## Ngfr – Tumor necrosis factor receptor superfamily member 16, Mus musculus

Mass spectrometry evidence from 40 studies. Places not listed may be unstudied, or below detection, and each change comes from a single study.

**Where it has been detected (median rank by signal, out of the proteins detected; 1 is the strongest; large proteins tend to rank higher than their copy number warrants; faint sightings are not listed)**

* NCU10K cells | rank 540 of 3600 (1 study)
* lens fiber cells | rank 980 of 2300 (1 study)
* Neuro-2a cells | rank 2200 of 6900 (3 studies, 910 to 3500)
* saliva | rank 1400 of 2200 (1 study)
* sciatic nerve | rank 2700 of 6700 (4 studies, 1200 to 3900)
* retina | rank 2500 of 5300 (6 studies, 1700 to 4700)
* dorsal root ganglion | rank 3300 of 7900 (3 studies, 2300 to 3300)
* kidney | rank 3900 of 6800 (1 study)
* posterior presomitic mesoderm | rank 4100 of 7400 (1 study)
* embryonic stem cells | rank 3700 of 6100 (5 studies, 3000 to 5600)
* cortex | rank 4200 of 6700 (1 study)
* neural retina | rank 4100 of 6200 (2 studies, 3400 to 4900)
* hippocampus | rank 4400 of 7100 (2 studies, 4200 to 4700)
* anterior presomitic mesoderm | rank 4600 of 7500 (1 study)
* B16-F10 cells | rank 4600 of 7400 (1 study)
* ovary | rank 5000 of 7900 (1 study)

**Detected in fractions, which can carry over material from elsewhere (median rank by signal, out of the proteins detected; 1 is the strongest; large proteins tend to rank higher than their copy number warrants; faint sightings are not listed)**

* embryonic stem cells, cell surface | rank 120 of 1000 (1 study)

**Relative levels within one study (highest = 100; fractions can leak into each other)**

* dorsal root ganglion 100, sciatic nerve 44, dorsal spinal cord 17, paw skin 16

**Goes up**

* IL-4 vs untreated, in cultured primary mouse mast cells: 2.4x (n=4)
* spared nerve injury vs sham surgery, 14 days after, in sciatic nerve of 4-week-old female mice: 2.1x (n=5)

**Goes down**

* 4 weeks vs 1 week of age, in brain of C57BL/6J mice: 5.8x (n=9)
* CHIR99021 only (PD0325901 withdrawn) for 3 days vs 2iL, in mouse E14Tg2a embryonic stem cells: quantified only in 2iL control (n=3)
* cyclopiazonic acid (36 h) vs untreated, in cranial motor neurons induced from mouse embryonic stem cells: 1.5x (n=2)
* 4 weeks vs 1 week of age, in kidney of C57BL/6J mice: 8.5x (n=10)
* IgE and IL-33 vs untreated, in cultured primary mouse mast cells: quantified only in untreated (n=4)
* IL-4 and IL-33 vs untreated, in cultured primary mouse mast cells: quantified only in untreated (n=4)
* IgE, IL-4 and IL-33 vs untreated, in cultured primary mouse mast cells: quantified only in untreated (n=4)
* tirapazamine-resistant subline (kept in 5 µM tirapazamine) vs parental line, in mouse MH22a hepatoma cells: 1.5x (n=3)
* 24 h 2D culture of primary hepatocytes vs whole liver, in primary hepatocytes isolated from liver of adult male C57BL/6NTac mice and 2D-cultured vs liver of adult male C57BL/6NTac mice: quantified only in Liver (n=8)
* 4 weeks vs 1 week of age, in spleen of C57BL/6J mice: 2.1x (n=10)

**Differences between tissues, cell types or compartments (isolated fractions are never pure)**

* dorsal spinal cord vs dorsal root ganglia, in Mus musculus: 6x lower (n=6)
* cranial vs spinal motor neurons, both untreated at 0 h, in Mus musculus: 2.9x higher (n=2)

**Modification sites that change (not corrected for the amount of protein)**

* S229 O-GalNAc glycosylation (Q9Z0W1): Galnt3 knockout vs wild type, in submandibular gland of six-month-old male mice: 3.8x lower (n=2)
* S311 phosphorylation (Q9Z0W1): 72 h of epiblast-like cell induction vs untreated, in mouse embryonic stem cells (E14TG2a) differentiated towards epiblast-like cells: quantified only in 0 min (n=4)
* S314 phosphorylation (Q9Z0W1): 72 h of epiblast-like cell induction vs untreated, in mouse embryonic stem cells (E14TG2a) differentiated towards epiblast-like cells: quantified only in 0 min (n=4)
* S316 phosphorylation (Q9Z0W1): 72 h of epiblast-like cell induction vs untreated, in mouse embryonic stem cells (E14TG2a) differentiated towards epiblast-like cells: quantified only in 0 min (n=4)
* T215 O-GalNAc glycosylation (Q9Z0W1): Galnt3 knockout vs wild type, in submandibular gland of six-month-old male mice: 1.6x lower (n=2)